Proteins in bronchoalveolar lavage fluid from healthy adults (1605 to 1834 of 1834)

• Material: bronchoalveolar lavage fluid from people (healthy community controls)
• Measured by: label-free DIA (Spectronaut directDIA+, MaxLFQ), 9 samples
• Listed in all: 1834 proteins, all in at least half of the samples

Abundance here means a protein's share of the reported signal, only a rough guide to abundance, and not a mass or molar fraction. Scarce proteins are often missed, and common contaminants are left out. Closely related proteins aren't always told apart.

1605. ASL Argininosuccinate lyase [P04424] — 2.2 ppm, seen in 6 of 9
1606. ENG Endoglin [P17813] — 2.2 ppm, seen in 8 of 9
1607. SBDS Ribosome maturation protein SBDS [Q9Y3A5] — 2.2 ppm, seen in 5 of 9
1608. VPS13C Intermembrane lipid transfer protein VPS13C [Q709C8] — 2.2 ppm, seen in 6 of 9
1609. RPLP1 Large ribosomal subunit protein P1 [P05386] — 2.2 ppm, seen in 6 of 9
1610. WAS Actin nucleation-promoting factor WAS [P42768] — 2.2 ppm, seen in 5 of 9
1611. GAPVD1 GTPase-activating protein and VPS9 domain-containing protein 1 [Q14C86] — 2.2 ppm, seen in 5 of 9
1612. PPP2R2A Serine/threonine-protein phosphatase 2A 55 kDa regulatory subunit B alpha isoform [P63151] — 2.2 ppm, seen in 6 of 9
1613. PLOD1 Procollagen-lysine,2-oxoglutarate 5-dioxygenase 1 [Q02809] — 2.2 ppm, seen in 6 of 9
1614. TMEM43 Transmembrane protein 43 [Q9BTV4] — 2.2 ppm, seen in 6 of 9
1615. OGDH 2-oxoglutarate dehydrogenase complex component E1 [Q02218] — 2.2 ppm, seen in 7 of 9
1616. TIMP2 Metalloproteinase inhibitor 2 [P16035] — 2.2 ppm, seen in 6 of 9
1617. ATP5PD ATP synthase peripheral stalk subunit d, mitochondrial [O75947] — 2.1 ppm, seen in 6 of 9
1618. VPS36 Vacuolar protein-sorting-associated protein 36 [Q86VN1] — 2.1 ppm, seen in 5 of 9
1619. SARG Specifically androgen-regulated gene protein [Q9BW04] — 2.1 ppm
1620. AP3M1 AP-3 complex subunit mu-1 [Q9Y2T2] — 2.1 ppm, seen in 5 of 9
1621. APOBR Apolipoprotein B receptor [Q0VD83] — 2.1 ppm, seen in 5 of 9
1622. HIBADH 3-hydroxyisobutyrate dehydrogenase, mitochondrial [P31937] — 2.1 ppm, seen in 7 of 9
1623. APPL2 DCC-interacting protein 13-beta [Q8NEU8] — 2.1 ppm, seen in 6 of 9
1624. UPF1 Regulator of nonsense transcripts 1 [Q92900] — 2.1 ppm, seen in 6 of 9
1625. SIGLEC1 Sialoadhesin [Q9BZZ2] — 2.1 ppm, seen in 5 of 9
1626. APLP2 Amyloid beta precursor like protein 2 [Q06481] — 2.1 ppm, seen in 8 of 9
1627. MGST3 Glutathione S-transferase 3, mitochondrial [O14880] — 2.1 ppm, seen in 6 of 9
1628. THEMIS2 Protein THEMIS2 [Q5TEJ8] — 2.1 ppm, seen in 6 of 9
1629. CHMP4B Charged multivesicular body protein 4b [Q9H444] — 2.1 ppm, seen in 5 of 9
1630. TYMP Thymidine phosphorylase [P19971] — 2.1 ppm, seen in 6 of 9
1631. VASN Vasorin [Q6EMK4] — 2.1 ppm, seen in 5 of 9
1632. NMI N-myc-interactor [Q13287] — 2.1 ppm, seen in 7 of 9
1633. TARDBP TAR DNA-binding protein 43 [Q13148] — 2.1 ppm, seen in 6 of 9
1634. AIMP2 Aminoacyl tRNA synthase complex-interacting multifunctional protein 2 [Q13155] — 2.1 ppm, seen in 5 of 9
1635. IQGAP2 Ras GTPase-activating-like protein IQGAP2 [Q13576] — 2.1 ppm, seen in 5 of 9
1636. PPP6C Serine/threonine-protein phosphatase 6 catalytic subunit [O00743] — 2.1 ppm, seen in 5 of 9
1637. MICAL1 [F-actin]-monooxygenase MICAL1 [Q8TDZ2] — 2 ppm, seen in 6 of 9
1638. TUBA1C Tubulin alpha-1C chain [Q9BQE3] — 2 ppm, seen in 6 of 9
1639. SLC6A14 Sodium- and chloride-dependent neutral and basic amino acid transporter B(0+) [Q9UN76] — 2 ppm, seen in 7 of 9
1640. COLGALT1 Procollagen galactosyltransferase 1 [Q8NBJ5] — 2 ppm, seen in 5 of 9
1641. A2ML1 Alpha-2-macroglobulin-like protein 1 [A8K2U0] — 2 ppm, seen in 7 of 9
1642. CASP3 Caspase-3 [P42574] — 2 ppm, seen in 6 of 9
1643. ELOC Elongin-C [Q15369] — 2 ppm, seen in 8 of 9
1644. GGACT Gamma-glutamylaminecyclotransferase [Q9BVM4] — 2 ppm, seen in 5 of 9
1645. BIN2 Bridging integrator 2 [Q9UBW5] — 2 ppm, seen in 6 of 9
1646. SEPTIN9 Septin-9 [Q9UHD8] — 2 ppm, seen in 5 of 9
1647. RPLP2 Large ribosomal subunit protein P2 [P05387] — 2 ppm, seen in 5 of 9
1648. HMGB3 High mobility group protein B3 [O15347] — 2 ppm, seen in 5 of 9
1649. WFDC2 WAP four-disulfide core domain protein 2 [Q14508] — 2 ppm, seen in 7 of 9
1650. CD74 HLA class II histocompatibility antigen gamma chain [P04233] — 2 ppm, seen in 5 of 9
1651. SSR4 Translocon-associated protein subunit delta [P51571] — 2 ppm, seen in 6 of 9
1652. SNRPD2 Small nuclear ribonucleoprotein Sm D2 [P62316] — 2 ppm, seen in 5 of 9
1653. SEC31A Protein transport protein Sec31A [O94979] — 2 ppm, seen in 5 of 9
1654. HTRA1 Serine protease HTRA1 [Q92743] — 2 ppm, seen in 5 of 9
1655. RPL18A Large ribosomal subunit protein eL20 [Q02543] — 2 ppm, seen in 5 of 9
1656. LRRFIP1 Leucine-rich repeat flightless-interacting protein 1 [Q32MZ4] — 2 ppm, seen in 8 of 9
1657. SERPINB13 Serpin B13 [Q9UIV8] — 1.9 ppm, seen in 7 of 9
1658. PRTN3 Myeloblastin [P24158] — 1.9 ppm, seen in 7 of 9
1659. ATP6V1E1 V-type proton ATPase subunit E 1 [P36543] — 1.9 ppm, seen in 5 of 9
1660. XPO1 Exportin-1 [O14980] — 1.9 ppm, seen in 6 of 9
1661. CFAP36 Cilia- and flagella-associated protein 36 [Q96G28] — 1.9 ppm, seen in 8 of 9
1662. S100A12 Protein S100-A12 [P80511] — 1.9 ppm, seen in 6 of 9
1663. DDX3X ATP-dependent RNA helicase DDX3X [O00571] — 1.9 ppm, seen in 6 of 9
1664. GPD2 Glycerol-3-phosphate dehydrogenase, mitochondrial [P43304] — 1.9 ppm, seen in 5 of 9
1665. RPL22 Large ribosomal subunit protein eL22 [P35268] — 1.9 ppm, seen in 5 of 9
1666. ERO1A ERO1-like protein alpha [Q96HE7] — 1.9 ppm, seen in 8 of 9
1667. GLG1 Golgi apparatus protein 1 [Q92896] — 1.9 ppm, seen in 7 of 9
1668. RARRES1 Retinoic acid receptor responder protein 1 [P49788] — 1.9 ppm, seen in 5 of 9
1669. NUDT16 U8 snoRNA-decapping enzyme [Q96DE0] — 1.9 ppm, seen in 5 of 9
1670. EPB41 Protein 4.1 [P11171] — 1.8 ppm, seen in 5 of 9
1671. NEDD4L E3 ubiquitin-protein ligase NEDD4-like [Q96PU5] — 1.8 ppm, seen in 5 of 9
1672. CFL2 Cofilin-2 [Q9Y281] — 1.8 ppm, seen in 5 of 9
1673. ABCA3 Phospholipid-transporting ATPase ABCA3 [Q99758] — 1.8 ppm, seen in 6 of 9
1674. TMEM63A Mechanosensitive cation channel TMEM63A [O94886] — 1.8 ppm, seen in 6 of 9
1675. COPS3 COP9 signalosome complex subunit 3 [Q9UNS2] — 1.7 ppm, seen in 5 of 9
1676. HSPG2 Basement membrane-specific heparan sulfate proteoglycan core protein [P98160] — 1.7 ppm, seen in 8 of 9
1677. TUBA4A Tubulin alpha-4A chain [P68366] — 1.7 ppm, seen in 5 of 9
1678. CAV1 Caveolin-1 [Q03135] — 1.7 ppm, seen in 6 of 9
1679. CHAD Chondroadherin [O15335] — 1.7 ppm, seen in 6 of 9
1680. PROC Vitamin K-dependent protein C [P04070] — 1.7 ppm, seen in 5 of 9
1681. ACY1 Aminoacylase-1 [Q03154] — 1.7 ppm, seen in 6 of 9
1682. PLA2G15 Lysosomal phospholipase A and acyltransferase [Q8NCC3] — 1.7 ppm, seen in 5 of 9
1683. KTN1 Kinectin [Q86UP2] — 1.7 ppm, seen in 6 of 9
1684. PPA2 Inorganic pyrophosphatase 2, mitochondrial [Q9H2U2] — 1.7 ppm, seen in 5 of 9
1685. SERPINB10 Serpin B10 [P48595] — 1.7 ppm, seen in 6 of 9
1686. CYTH1 Cytohesin-1 [Q15438] — 1.7 ppm, seen in 5 of 9
1687. VARS1 Valine--tRNA ligase [P26640] — 1.7 ppm, seen in 7 of 9
1688. HADH Hydroxyacyl-coenzyme A dehydrogenase, mitochondrial [Q16836] — 1.7 ppm, seen in 6 of 9
1689. AFDN Afadin [P55196] — 1.7 ppm, seen in 6 of 9
1690. ACAP2 Arf-GAP with coiled-coil, ANK repeat and PH domain-containing protein 2 [Q15057] — 1.6 ppm, seen in 6 of 9
1691. VPS37B Vacuolar protein sorting-associated protein 37B [Q9H9H4] — 1.6 ppm, seen in 5 of 9
1692. RPS11 Small ribosomal subunit protein uS17 [P62280] — 1.6 ppm, seen in 5 of 9
1693. DHX9 ATP-dependent RNA helicase A [Q08211] — 1.6 ppm, seen in 6 of 9
1694. SH3GLB2 Endophilin-B2 [Q9NR46] — 1.6 ppm, seen in 5 of 9
1695. EIF4B Eukaryotic translation initiation factor 4B [P23588] — 1.6 ppm, seen in 6 of 9
1696. TUFM Elongation factor Tu, mitochondrial [P49411] — 1.6 ppm, seen in 6 of 9
1697. RPS9 Small ribosomal subunit protein uS4 [P46781] — 1.6 ppm, seen in 6 of 9
1698. VILL Villin-like protein [O15195] — 1.6 ppm, seen in 5 of 9
1699. WDR91 WD repeat-containing protein 91 [A4D1P6] — 1.6 ppm, seen in 5 of 9
1700. LDLR Low-density lipoprotein receptor [P01130] — 1.6 ppm, seen in 7 of 9
1701. ATG7 Ubiquitin-like modifier-activating enzyme ATG7 [O95352] — 1.5 ppm, seen in 5 of 9
1702. COL6A1 Collagen alpha-1(VI) chain [P12109] — 1.5 ppm, seen in 8 of 9
1703. PBLD Phenazine biosynthesis-like domain-containing protein [P30039] — 1.5 ppm, seen in 5 of 9
1704. P2RX4 P2X purinoceptor 4 [Q99571] — 1.5 ppm, seen in 5 of 9
1705. GSTK1 Glutathione S-transferase kappa 1 [Q9Y2Q3] — 1.5 ppm, seen in 5 of 9
1706. SNCA Alpha-synuclein [P37840] — 1.5 ppm
1707. FBXO2 F-box only protein 2 [Q9UK22] — 1.5 ppm, seen in 5 of 9
1708. AIFM1 Apoptosis-inducing factor 1, mitochondrial [O95831] — 1.5 ppm, seen in 5 of 9
1709. NIPSNAP3A Protein NipSnap homolog 3A [Q9UFN0] — 1.5 ppm, seen in 6 of 9
1710. GET3 ATPase GET3 [O43681] — 1.5 ppm, seen in 5 of 9
1711. ADIPOQ Adiponectin [Q15848] — 1.5 ppm, seen in 6 of 9
1712. PLOD3 Multifunctional procollagen lysine hydroxylase and glycosyltransferase LH3 [O60568] — 1.5 ppm, seen in 6 of 9
1713. NONO Non-POU domain-containing octamer-binding protein [Q15233] — 1.5 ppm, seen in 6 of 9
1714. SUMF2 Inactive C-alpha-formylglycine-generating enzyme 2 [Q8NBJ7] — 1.5 ppm, seen in 5 of 9
1715. MDP1 Magnesium-dependent phosphatase 1 [Q86V88] — 1.5 ppm, seen in 5 of 9
1716. TAPBP Tapasin [O15533] — 1.5 ppm, seen in 5 of 9
1717. PHYKPL 5-phosphohydroxy-L-lysine phospho-lyase [Q8IUZ5] — 1.5 ppm, seen in 5 of 9
1718. HUWE1 E3 ubiquitin-protein ligase HUWE1 [Q7Z6Z7] — 1.5 ppm, seen in 7 of 9
1719. ACBD3 Golgi resident protein GCP60 [Q9H3P7] — 1.4 ppm, seen in 5 of 9
1720. TBCE Tubulin-specific chaperone E [Q15813] — 1.4 ppm, seen in 7 of 9
1721. RPS7 Small ribosomal subunit protein eS7 [P62081] — 1.4 ppm, seen in 5 of 9
1722. EIF3E Eukaryotic translation initiation factor 3 subunit E [P60228] — 1.4 ppm, seen in 5 of 9
1723. ADO 2-aminoethanethiol dioxygenase [Q96SZ5] — 1.4 ppm, seen in 5 of 9
1724. RNASE6 Ribonuclease K6 [Q93091] — 1.4 ppm, seen in 5 of 9
1725. PAIP1 Polyadenylate-binding protein-interacting protein 1 [Q9H074] — 1.4 ppm, seen in 5 of 9
1726. DBH Dopamine beta-hydroxylase [P09172] — 1.4 ppm, seen in 5 of 9
1727. IDUA Alpha-L-iduronidase [P35475] — 1.4 ppm, seen in 5 of 9
1728. ATP5F1C ATP synthase F(1) complex subunit gamma, mitochondrial [P36542] — 1.4 ppm, seen in 5 of 9
1729. KLK13 Kallikrein-13 [Q9UKR3] — 1.4 ppm, seen in 5 of 9
1730. FCGR3B Low affinity immunoglobulin gamma Fc region receptor III-B [O75015] — 1.4 ppm, seen in 5 of 9
1731. PPP3R1 Calcineurin subunit B type 1 [P63098] — 1.4 ppm, seen in 5 of 9
1732. SETD7 Histone-lysine N-methyltransferase SETD7 [Q8WTS6] — 1.3 ppm, seen in 6 of 9
1733. MAN2B1 Lysosomal alpha-mannosidase [O00754] — 1.3 ppm, seen in 6 of 9
1734. DPP9 Dipeptidyl peptidase 9 [Q86TI2] — 1.3 ppm, seen in 6 of 9
1735. RAB27A Ras-related protein Rab-27A [P51159] — 1.3 ppm, seen in 6 of 9
1736. ST14 Suppressor of tumorigenicity 14 protein [Q9Y5Y6] — 1.3 ppm, seen in 5 of 9
1737. CETP Cholesteryl ester transfer protein [P11597] — 1.3 ppm, seen in 5 of 9
1738. MUC2 Mucin-2 [Q02817] — 1.3 ppm, seen in 6 of 9
1739. CFAP20 Cilia- and flagella-associated protein 20 [Q9Y6A4] — 1.3 ppm, seen in 5 of 9
1740. TBC1D24 TBC1 domain family member 24 [Q9ULP9] — 1.3 ppm, seen in 5 of 9
1741. FUOM Fucose mutarotase [A2VDF0] — 1.3 ppm, seen in 6 of 9
1742. IDNK Probable gluconokinase [Q5T6J7] — 1.2 ppm, seen in 5 of 9
1743. ADPGK ADP-dependent glucokinase [Q9BRR6] — 1.2 ppm, seen in 5 of 9
1744. AHCYL2 Adenosylhomocysteinase 3 [Q96HN2] — 1.2 ppm, seen in 6 of 9
1745. JMJD7 Bifunctional peptidase and (3S)-lysyl hydroxylase JMJD7 [P0C870] — 1.2 ppm, seen in 6 of 9
1746. GNPDA2 Glucosamine-6-phosphate deaminase 2 [Q8TDQ7] — 1.2 ppm, seen in 5 of 9
1747. DKK3 Dickkopf-related protein 3 [Q9UBP4] — 1.2 ppm, seen in 6 of 9
1748. HMBS Porphobilinogen deaminase [P08397] — 1.2 ppm, seen in 7 of 9
1749. B4GAT1 Beta-1,4-glucuronyltransferase 1 [O43505] — 1.2 ppm, seen in 5 of 9
1750. COMP Cartilage oligomeric matrix protein [P49747] — 1.2 ppm, seen in 5 of 9
1751. PLA2G7 Platelet-activating factor acetylhydrolase [Q13093] — 1.2 ppm, seen in 6 of 9
1752. RPL15 Large ribosomal subunit protein eL15 [P61313] — 1.2 ppm, seen in 5 of 9
1753. VAV1 Proto-oncogene vav [P15498] — 1.2 ppm, seen in 5 of 9
1754. NXN Nucleoredoxin [Q6DKJ4] — 1.2 ppm, seen in 6 of 9
1755. LSR Lipolysis-stimulated lipoprotein receptor [Q86X29] — 1.2 ppm, seen in 5 of 9
1756. ANK1 Ankyrin-1 [P16157] — 1.1 ppm, seen in 5 of 9
1757. TSNAX Translin-associated protein X [Q99598] — 1.1 ppm, seen in 5 of 9
1758. VMO1 Vitelline membrane outer layer protein 1 homolog [Q7Z5L0] — 1.1 ppm, seen in 5 of 9
1759. UBXN1 UBX domain-containing protein 1 [Q04323] — 1.1 ppm, seen in 7 of 9
1760. CNPY2 Protein canopy homolog 2 [Q9Y2B0] — 1.1 ppm, seen in 7 of 9
1761. SERPINI1 Neuroserpin [Q99574] — 1.1 ppm, seen in 5 of 9
1762. PLAUR Urokinase plasminogen activator surface receptor [Q03405] — 1.1 ppm, seen in 6 of 9
1763. RAP1GDS1 Rap1 GTPase-GDP dissociation stimulator 1 [P52306] — 1.1 ppm, seen in 6 of 9
1764. CROT Peroxisomal carnitine O-octanoyltransferase [Q9UKG9] — 1.1 ppm, seen in 6 of 9
1765. KPNA4 Importin subunit alpha-3 [O00629] — 1.1 ppm, seen in 5 of 9
1766. AP1G1 AP-1 complex subunit gamma-1 [O43747] — 1.1 ppm, seen in 5 of 9
1767. AP2A2 AP-2 complex subunit alpha-2 [O94973] — 1.1 ppm, seen in 5 of 9
1768. FGGY FGGY carbohydrate kinase domain-containing protein [Q96C11] — 1.1 ppm, seen in 6 of 9
1769. BID BH3-interacting domain death agonist [P55957] — 1.1 ppm, seen in 5 of 9
1770. FLOT1 Flotillin-1 [O75955] — 1.1 ppm, seen in 6 of 9
1771. CASP4 Caspase-4 [P49662] — 1.1 ppm, seen in 5 of 9
1772. RAB35 Ras-related protein Rab-35 [Q15286] — 1.1 ppm, seen in 5 of 9
1773. CAPN7 Calpain-7 [Q9Y6W3] — 1 ppm, seen in 5 of 9
1774. HK2 Hexokinase-2 [P52789] — 1 ppm, seen in 6 of 9
1775. TTLL12 Tubulin--tyrosine ligase-like protein 12 [Q14166] — 1 ppm, seen in 5 of 9
1776. ACAA1 3-ketoacyl-CoA thiolase, peroxisomal [P09110] — 1 ppm, seen in 5 of 9
1777. API5 Apoptosis inhibitor 5 [Q9BZZ5] — 1 ppm, seen in 5 of 9
1778. TTC1 Tetratricopeptide repeat protein 1 [Q99614] — 1 ppm, seen in 5 of 9
1779. VPS4A Vacuolar protein sorting-associated protein 4A [Q9UN37] — 1 ppm, seen in 5 of 9
1780. SIGLEC9 Sialic acid-binding Ig-like lectin 9 [Q9Y336] — 1 ppm, seen in 7 of 9
1781. ENPP3 Ectonucleotide pyrophosphatase/phosphodiesterase family member 3 [O14638] — 0.99 ppm, seen in 7 of 9
1782. NCK2 Cytoplasmic protein NCK2 [O43639] — 0.98 ppm, seen in 6 of 9
1783. DNM1L Dynamin-1-like protein [O00429] — 0.97 ppm, seen in 5 of 9
1784. MET Hepatocyte growth factor receptor [P08581] — 0.96 ppm, seen in 6 of 9
1785. TMEM30A Cell cycle control protein 50A [Q9NV96] — 0.96 ppm, seen in 7 of 9
1786. TNXB Tenascin-X [P22105] — 0.95 ppm, seen in 5 of 9
1787. IGFBP7 Insulin-like growth factor-binding protein 7 [Q16270] — 0.92 ppm, seen in 5 of 9
1788. ALDH3A2 Aldehyde dehydrogenase family 3 member A2 [P51648] — 0.91 ppm, seen in 6 of 9
1789. ACOX1 Peroxisomal acyl-coenzyme A oxidase 1 [Q15067] — 0.9 ppm, seen in 5 of 9
1790. TMED7 Transmembrane emp24 domain-containing protein 7 [Q9Y3B3] — 0.9 ppm, seen in 5 of 9
1791. STUB1 E3 ubiquitin-protein ligase CHIP [Q9UNE7] — 0.9 ppm, seen in 5 of 9
1792. CRP C-reactive protein [P02741] — 0.89 ppm, seen in 5 of 9
1793. ROS1 Proto-oncogene tyrosine-protein kinase ROS [P08922] — 0.88 ppm, seen in 8 of 9
1794. SLC16A3 Monocarboxylate transporter 4 [O15427] — 0.88 ppm, seen in 5 of 9
1795. TSPAN6 Tetraspanin-6 [O43657] — 0.88 ppm, seen in 8 of 9
1796. MEMO1 Protein MEMO1 [Q9Y316] — 0.87 ppm, seen in 5 of 9
1797. RHOG Rho-related GTP-binding protein RhoG [P84095] — 0.87 ppm, seen in 6 of 9
1798. CYB5B Cytochrome b5 type B [O43169] — 0.87 ppm, seen in 5 of 9
1799. SRP68 Signal recognition particle subunit SRP68 [Q9UHB9] — 0.87 ppm, seen in 5 of 9
1800. SEPHS1 Selenide, water dikinase 1 [P49903] — 0.85 ppm, seen in 6 of 9
1801. IDH2 Isocitrate dehydrogenase [NADP], mitochondrial [P48735] — 0.85 ppm, seen in 5 of 9
1802. SDR9C7 Short-chain dehydrogenase/reductase family 9C member 7 [Q8NEX9] — 0.84 ppm, seen in 5 of 9
1803. FGR Tyrosine-protein kinase Fgr [P09769] — 0.83 ppm, seen in 5 of 9
1804. BAG5 BAG family molecular chaperone regulator 5 [Q9UL15] — 0.83 ppm, seen in 5 of 9
1805. RBM8A RNA-binding protein 8A [Q9Y5S9] — 0.83 ppm, seen in 6 of 9
1806. TIAL1 Nucleolysin TIAR [Q01085] — 0.83 ppm, seen in 5 of 9
1807. RPS4X Small ribosomal subunit protein eS4, X isoform [P62701] — 0.81 ppm, seen in 5 of 9
1808. MSR1 Macrophage scavenger receptor types I and II [P21757] — 0.81 ppm, seen in 5 of 9
1809. SNTB1 Beta-1-syntrophin [Q13884] — 0.81 ppm, seen in 5 of 9
1810. S100B Protein S100-B [P04271] — 0.79 ppm, seen in 5 of 9
1811. VWF von Willebrand factor [P04275] — 0.79 ppm, seen in 5 of 9
1812. HCFC1 Host cell factor 1 [P51610] — 0.79 ppm, seen in 5 of 9
1813. HIF1AN Hypoxia-inducible factor 1-alpha inhibitor [Q9NWT6] — 0.77 ppm, seen in 5 of 9
1814. ADGRE5 Adhesion G protein-coupled receptor E5 [P48960] — 0.76 ppm, seen in 5 of 9
1815. ADGRG6 Adhesion G-protein coupled receptor G6 [Q86SQ4] — 0.75 ppm, seen in 5 of 9
1816. PGLYRP1 Peptidoglycan recognition protein 1 [O75594] — 0.74 ppm, seen in 6 of 9
1817. RPL11 Large ribosomal subunit protein uL5 [P62913] — 0.73 ppm, seen in 5 of 9
1818. APAF1 Apoptotic protease-activating factor 1 [O14727] — 0.73 ppm, seen in 7 of 9
1819. SELENOF Selenoprotein F [O60613] — 0.71 ppm, seen in 6 of 9
1820. DYNC1I2 Cytoplasmic dynein 1 intermediate chain 2 [Q13409] — 0.71 ppm, seen in 5 of 9
1821. HDHD2 Haloacid dehalogenase-like hydrolase domain-containing protein 2 [Q9H0R4] — 0.69 ppm, seen in 5 of 9
1822. FADD FAS-associated death domain protein [Q13158] — 0.67 ppm, seen in 5 of 9
1823. NADSYN1 Glutamine-dependent NAD(+) synthetase [Q6IA69] — 0.65 ppm, seen in 5 of 9
1824. UQCRC2 Cytochrome b-c1 complex subunit 2, mitochondrial [P22695] — 0.64 ppm, seen in 5 of 9
1825. CRCT1 Cysteine-rich C-terminal protein 1 [Q9UGL9] — 0.63 ppm, seen in 6 of 9
1826. OGFOD2 2-oxoglutarate and iron-dependent oxygenase domain-containing protein 2 [Q6N063] — 0.57 ppm, seen in 6 of 9
1827. ACE2 Angiotensin-converting enzyme 2 [Q9BYF1] — 0.53 ppm, seen in 5 of 9
1828. PRCP Lysosomal Pro-X carboxypeptidase [P42785] — 0.5 ppm, seen in 5 of 9
1829. NUBP2 Cytosolic Fe-S cluster assembly factor NUBP2 [Q9Y5Y2] — 0.49 ppm, seen in 5 of 9
1830. AQP1 Aquaporin-1 [P29972] — 0.46 ppm, seen in 5 of 9
1831. SLC5A1 Sodium/glucose cotransporter 1 [P13866] — 0.45 ppm, seen in 5 of 9
1832. TMED5 Transmembrane emp24 domain-containing protein 5 [Q9Y3A6] — 0.41 ppm, seen in 5 of 9
1833. COL18A1 Collagen alpha-1(XVIII) chain [P39060] — 0.38 ppm, seen in 6 of 9
1834. SPAG9 C-Jun-amino-terminal kinase-interacting protein 4 [O60271] — 0.35 ppm, seen in 5 of 9